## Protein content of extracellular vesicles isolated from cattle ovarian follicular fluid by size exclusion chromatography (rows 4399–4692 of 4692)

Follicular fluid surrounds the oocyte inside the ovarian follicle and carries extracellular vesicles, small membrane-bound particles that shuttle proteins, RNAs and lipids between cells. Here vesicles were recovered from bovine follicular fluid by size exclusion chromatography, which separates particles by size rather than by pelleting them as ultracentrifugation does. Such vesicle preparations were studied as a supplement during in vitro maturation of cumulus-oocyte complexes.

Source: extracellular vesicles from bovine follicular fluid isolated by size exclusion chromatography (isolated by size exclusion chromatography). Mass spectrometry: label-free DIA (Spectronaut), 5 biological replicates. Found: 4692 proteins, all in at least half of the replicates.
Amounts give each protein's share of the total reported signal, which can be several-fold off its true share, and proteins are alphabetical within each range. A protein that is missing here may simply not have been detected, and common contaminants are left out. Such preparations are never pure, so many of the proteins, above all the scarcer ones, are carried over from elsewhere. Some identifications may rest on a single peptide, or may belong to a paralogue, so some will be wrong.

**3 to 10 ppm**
Gene name,Description
A0A4W2DW57,Ig-like domain-containing protein
AACS,Acetoacetyl-CoA synthetase
ACTR8,Actin-related protein 8
ADAMTS15,ADAM metallopeptidase with thrombospondin type 1 motif 15
AGFG1,ArfGAP with FG repeats 1
AKAP8L,A-kinase anchoring protein 8 like
AKT1,non-specific serine/threonine protein kinase
ALYREF,Aly/REF export factor
ANGPTL3,Angiopoietin like 3
ANKRD17,Ankyrin repeat domain 17
AP4E1,Adaptor related protein complex 4 subunit epsilon 1
APBB1,Amyloid beta precursor protein binding family B member 1
APP,Amyloid-beta A4 protein
ARMC9,LisH domain-containing protein ARMC9
ARMCX1,Armadillo repeat containing X-linked 1
ARPC1B,Actin related protein 2/3 complex subunit 1B
ARSG,Arylsulfatase G
ASCC1,Activating signal cointegrator 1 complex subunit 1
ATOX1,Antioxidant 1 copper chaperone
ATP5PO,"ATP synthase subunit O, mitochondrial"
BCAT2,Branched-chain-amino-acid aminotransferase
BECN1,Beclin-1
BID,BH3-interacting domain death agonist
BORCS5,BLOC-1-related complex subunit 5
BPIFB1,BPI fold containing family B member 1
BRD2,Bromodomain containing 2
BRD3,Bromodomain containing 3
C12orf29,RNA ligase 1
C15orf40,Chromosome 21 C15orf40 homolog
C1orf109,Chromosome 3 C1orf109 homolog
C1orf50,Chromosome 1 open reading frame 50
C1QTNF3,C1q and TNF related 3
C23H6orf47,Chromosome 23 C6orf47 homolog
C2orf49,Ashwin
C8orf33,Chromosome 14 C8orf33 homolog
CASP2,Caspase 2
CCDC12,Coiled-coil domain containing 12
CCDC124,Coiled-coil domain containing 124
CCDC69,Coiled-coil domain containing 69
CDC42EP4,CDC42 effector protein 4
CGN,Cingulin
CHAF1B,Chromatin assembly factor 1 subunit B
CHST8,Carbohydrate sulfotransferase
CIP2A,Cell proliferation regulating inhibitor of protein phosphatase 2A
CIZ1,CDKN1A interacting zinc finger protein 1
CLDN11,Claudin
CLIP2,CAP-Gly domain containing linker protein 2
CLUAP1,Clusterin associated protein 1
CNOT4,CCR4-NOT transcription complex subunit 4
CNTN1,Contactin-1
COPZ2,Coatomer subunit zeta
CORO7,Coronin
CRBN,Protein cereblon
CREB1,cAMP responsive element binding protein 1
CRELD2,protein disulfide-isomerase
CSTF1,Cleavage stimulation factor 50 kDa subunit
CYFIP2,Cytoplasmic FMR1-interacting protein
DAXX,Death domain-associated protein 6
DGKH,Diacylglycerol kinase
DIAPH2,Diaphanous related formin 2
DNASE1L1,Deoxyribonuclease
DNM1,dynamin GTPase
DTNA,Dystrobrevin alpha
DYM,Dymeclin
ECI2,Enoyl-CoA delta isomerase 2
EDF1,Endothelial differentiation related factor 1
EEF2K,Eukaryotic elongation factor 2 kinase
EIF2AK4,non-specific serine/threonine protein kinase
ENPP2,Ectonucleotide pyrophosphatase/phosphodiesterase 2
EPB41L1,Erythrocyte membrane protein band 4.1 like 1
FAM111B,Family with sequence similarity 111 member B
FAM193A,Family with sequence similarity 193 member A
FAP,Fibroblast activation protein alpha
FAR1,Fatty acyl-CoA reductase
FBXO3,F-box protein 3
FER,Tyrosine-protein kinase
FGFR1,Fibroblast growth factor receptor 1
FLYWCH2,FLYWCH family member 2
FREM1,FRAS1 related extracellular matrix 1
FZD1,Frizzled class receptor 1
GASK1B,Golgi associated kinase 1B
GIT2,GIT ArfGAP 2
GOLPH3L,Endosulfine alpha
GPATCH11,G patch domain-containing protein 11
GSK3B,[tau protein] kinase
GTF2E1,General transcription factor IIE subunit 1
HACE1,HECT domain and ankyrin repeat containing E3 ubiquitin protein ligase 1
HAUS7,HAUS augmin like complex subunit 7
HDAC4,Histone deacetylase
HDGF,Heparin binding growth factor
HDGFL2,HDGF like 2
HLTF,Helicase like transcription factor
HPCAL1,Hippocalcin like 1
HPS5,Hermansky-Pudlak syndrome 5 protein homolog
IMPA1,inositol-phosphate phosphatase
INTS9,Integrator complex subunit 9
ITPKA,Kinase
ITSN2,Intersectin 2
KANK2,KN motif and ankyrin repeat domains 2
KAT8,Histone acetyltransferase
KCTD18,Potassium channel tetramerization domain containing 18
KLHL22,Kelch like family member 22
KPNA4,Importin subunit alpha
LDAH,Lipid droplet-associated hydrolase
LDLRAP1,Low density lipoprotein receptor adaptor protein 1
LGALS3,Galectin
LIMA1,LIM domain and actin binding 1
LIMD2,LIM domain containing 2
LOC113877996,C-C motif chemokine 14-like
LOC113881620,Zinc finger protein 239-like
LOC113885453,Mannose-binding protein A-like
LOC113887381,Factor VIII intron 22 protein-like
LOC113888693,Nucleoredoxin-like protein 2
LOC113895718,Stefin-C
LOC113903441,Cystatin-C
LONP1,"Lon protease homolog, mitochondrial"
LRBA,LPS responsive beige-like anchor protein
LRCH3,Leucine rich repeats and calponin homology domain containing 3
LYAR,Ly1 antibody reactive
MAD2L1BP,MAD2L1 binding protein
MAP4K3,Mitogen-activated protein kinase kinase kinase kinase 3
MAP7D3,MAP7 domain containing 3
MAPK8IP3,Mitogen-activated protein kinase 8 interacting protein 3
MAPRE2,Microtubule associated protein RP/EB family member 2
MAU2,MAU2 chromatid cohesion factor homolog
MAVS,Mitochondrial antiviral signaling protein
MBD3,Methyl-CpG binding domain protein 3
MBOAT2,Membrane bound O-acyltransferase domain containing 2
MED15,Mediator of RNA polymerase II transcription subunit 15
MED24,Mediator of RNA polymerase II transcription subunit 24
METTL3,Methyltransferase like 3
MEX3C,Mex-3 RNA binding family member C
MIOS,Meiosis regulator for oocyte development
MKLN1,Muskelin 1
MON1B,Vacuolar fusion protein MON1 homolog
MPRIP,Myosin phosphatase Rho interacting protein
MRGBP,MRG domain binding protein
MSI1,Musashi RNA binding protein 1
MSTN,Growth/differentiation factor 8
MTMR3,protein-tyrosine-phosphatase
NAF1,H/ACA ribonucleoprotein complex non-core subunit NAF1
NAMPT,Nicotinamide phosphoribosyltransferase
NDOR1,NADPH-dependent diflavin oxidoreductase 1
NDUFA2,NADH dehydrogenase [ubiquinone] 1 alpha subcomplex subunit 2
NDUFB9,NADH dehydrogenase [ubiquinone] 1 beta subcomplex subunit 9
NECAP2,NECAP endocytosis associated 2
NEIL2,GATA binding protein 4
NOSIP,Nitric oxide synthase-interacting protein
NPEPL1,Aminopeptidase like 1
NRP2,Neuropilin
NSL1,NSL1 component of MIS12 kinetochore complex
NT5C3A,5'-nucleotidase
NUP62,Nucleoporin 62
NYNRIN,NYN domain and retroviral integrase containing
OGA,O-GlcNAcase
OSBPL2,Oxysterol-binding protein
OXR1,Oxidation resistance 1
PACS2,Phosphofurin acidic cluster sorting protein 2
PATL1,"PAT1 homolog 1, processing body mRNA decay factor"
PAXX,PAXX non-homologous end joining factor
PCNP,PEST proteolytic signal-containing nuclear protein
PECAM1,Platelet and endothelial cell adhesion molecule 1
PHACTR4,Phosphatase and actin regulator 4
PHF23,PHD finger protein 23
PI4KB,Phosphatidylinositol 4-kinase beta
PIK3R1,Phosphatidylinositol 3-kinase regulatory subunit alpha
PIN1,Peptidyl-prolyl cis-trans isomerase
PIP5K1C,Phosphatidylinositol-4-phosphate 5-kinase type 1 gamma
PLEKHM2,Pleckstrin homology and RUN domain containing M2
PMM1,Phosphomannomutase
PMVK,Phosphomevalonate kinase
POLA1,DNA polymerase
POLDIP3,DNA polymerase delta interacting protein 3
PPP1R10,Serine/threonine-protein phosphatase 1 regulatory subunit 10
PPP2R5C,Serine/threonine-protein phosphatase 2A 56 kDa regulatory subunit
PRKACA,cAMP-dependent protein kinase
PRMT3,Protein arginine methyltransferase 3
PTAR1,Protein prenyltransferase alpha subunit repeat containing 1
PTP4A1,Protein tyrosine phosphatase 4A1
PURA,Purine rich element binding protein A
QRICH1,Glutamine rich 1
RAB38,Ras-related protein Rab
RABGAP1L,RAB GTPase activating protein 1 like
RABL2B,"RAB, member of RAS oncogene family like 2B"
RAD9A,Cell cycle checkpoint control protein
RAPGEF1,Rap guanine nucleotide exchange factor 1
RASA2,RAS p21 protein activator 2
RASAL2,RAS protein activator like 2
RBFOX2,RNA binding protein fox-1 homolog 2
RFX2,RAN binding protein 3
RGP1,"RGP1 homolog, RAB6A GEF complex partner 1"
RIC1,Protein RIC1 homolog
RING1,RING-type E3 ubiquitin transferase
RIOK2,non-specific serine/threonine protein kinase
RNASEH2B,Ribonuclease H2 subunit B
RNF170,E3 ubiquitin-protein ligase RNF170
ROBO1,Roundabout guidance receptor 1
ROGDI,Protein rogdi homolog
RPL22L1,Ribosomal protein L22 like 1
RPS6KA1,Ribosomal protein S6 kinase
RPS6KB1,Ribosomal protein S6 kinase
RTL8C,Retrotransposon Gag like 8C
SAMD4B,Sterile alpha motif domain containing 4B
SAP30BP,SAP30 binding protein
SBNO1,Strawberry notch homolog 1
SELENOP,Selenoprotein P
SFRP4,Secreted frizzled related protein 4
SLC1A4,Amino acid transporter
SLC4A1AP,Solute carrier family 4 member 1 adaptor protein
SLC9A1,Sodium/hydrogen exchanger
SMG6,Telomerase-binding protein EST1A
SPC25,Kinetochore protein SPC25
SPHK2,Sphingosine kinase 2
SRCAP,Snf2 related CREBBP activator protein
SRRM1,Serine and arginine repetitive matrix 1
SS18,SS18 subunit of BAF chromatin remodeling complex
SSNA1,SS nuclear autoantigen 1
STK3,non-specific serine/threonine protein kinase
STRN4,Striatin 4
SUPT4H1,"SPT4 homolog, DSIF elongation factor subunit"
TAC3,Tachykinin precursor 3
TAF15,TATA-box binding protein associated factor 15
TARBP1,TAR (HIV-1) RNA binding protein 1
TECPR2,Tectonin beta-propeller repeat containing 2
TELO2,Telomere length regulation protein TEL2 homolog
TFPI2,Tissue factor pathway inhibitor
TIA1,TIA1 cytotoxic granule associated RNA binding protein
TLE3,"TLE family member 3, transcriptional corepressor"
TMEM245,Transmembrane protein 245
TNFRSF6B,TNF receptor superfamily member 6b
TNRC6A,Trinucleotide repeat containing adaptor 6A
TNS1,Tensin 1
TOE1,"Target of EGR1, exonuclease"
TOX2,TOX high mobility group box family member 2
TP53BP2,Tumor protein p53 binding protein 2
TPM4,Tropomyosin 4
TPRKB,TP53RK binding protein
TRAPPC6A,Trafficking protein particle complex 6A
TRIP10,Thyroid hormone receptor interactor 10
TRMT6,tRNA (adenine(58)-N(1))-methyltransferase non-catalytic subunit TRM6
TTC39B,Tetratricopeptide repeat domain 39B
TWF2,Twinfilin actin binding protein 2
UBE3B,HECT-type E3 ubiquitin transferase
UBR3,E3 ubiquitin-protein ligase
USP19,Ubiquitin specific peptidase 19
UTP20,UTP20 small subunit processome component
VEGFC,Vascular endothelial growth factor C
VEZF1,Vascular endothelial zinc finger 1
WDHD1,WD repeat and HMG-box DNA binding protein 1
WDR75,WD repeat domain 75
WDTC1,Transmembrane protein 222
WWC3,WWC family member 3
XRCC4,X-ray repair cross complementing 4
ZC3H18,Zinc finger CCCH-type containing 18
ZC3H4,Zinc finger CCCH-type containing 4
ZCCHC8,Zinc finger CCHC domain-containing protein 8
ZDHHC21,Palmitoyltransferase
ZMYND8,Zinc finger MYND-type containing 8
ZNF358,Zinc finger protein 358
ZNF384,Zinc finger protein 384
ZNF575,Zinc finger protein 575
ZNF609,Zinc finger protein 609
ZNF629,Zinc finger protein 629
ZPR1,ZPR1 zinc finger

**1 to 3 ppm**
Gene,Name
A0A4W2G8F1,Ig-like domain-containing protein
ARHGAP23,Rho GTPase activating protein 23
ATG2A,Autophagy related 2A
CDV3,CDV3 homolog
HEXIM1,HEXIM P-TEFb complex subunit 1
ITGBL1,Integrin subunit beta like 1
LIPG,Lipoprotein lipase
LOC113902765,Antileukoproteinase-like
MED12,Mediator complex subunit 12
MINPP1,Multiple inositol-polyphosphate phosphatase 1
MMRN2,Multimerin 2
MUSTN1,Musculoskeletal embryonic nuclear protein 1
OGFRL1,Opioid growth factor receptor like 1
OSBPL1A,Oxysterol-binding protein
OTUD7B,ubiquitinyl hydrolase 1
PSMB8,Proteasome subunit beta
PYM1,"PYM homolog 1, exon junction complex associated factor"
RC3H1,RING-type E3 ubiquitin transferase
RNF2,RING-type E3 ubiquitin transferase
SSBP1,Single-stranded DNA-binding protein
STAMBP,"Actin gamma 2, smooth muscle"
TBC1D22B,TBC1 domain family member 22B
TCEAL4,Transcription elongation factor A like 4
TNRC6B,Trinucleotide repeat containing adaptor 6B
TPST1,Protein-tyrosine sulfotransferase
UIMC1,BRCA1-A complex subunit RAP80
VPS13D,Vacuolar protein sorting 13 homolog D
ZRANB2,Zinc finger Ran-binding domain-containing protein 2

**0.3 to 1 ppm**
Symbol,Protein name
NUP50,Nucleoporin 50
PUM3,Pumilio RNA binding family member 3